## Akkermansia muciniphila tRNA N6-adenosine threonylcarbamoyltransferase (tsaD) [B2UQZ0]

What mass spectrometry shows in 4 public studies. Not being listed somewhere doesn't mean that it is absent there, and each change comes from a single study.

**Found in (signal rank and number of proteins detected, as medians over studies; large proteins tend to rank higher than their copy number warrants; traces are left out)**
- cultured cells  no. 870 of 1400 (3 studies, 700 to 870)

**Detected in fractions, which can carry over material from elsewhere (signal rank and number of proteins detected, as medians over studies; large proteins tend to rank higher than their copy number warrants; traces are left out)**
- cultured cells, extracellular vesicles  no. 330 of 1200 (1 study)

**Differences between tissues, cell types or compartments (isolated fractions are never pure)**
- extracellular vesicles vs EV-free supernatant — secreted fractions of Akkermansia muciniphila culture medium — 13x higher (n=3)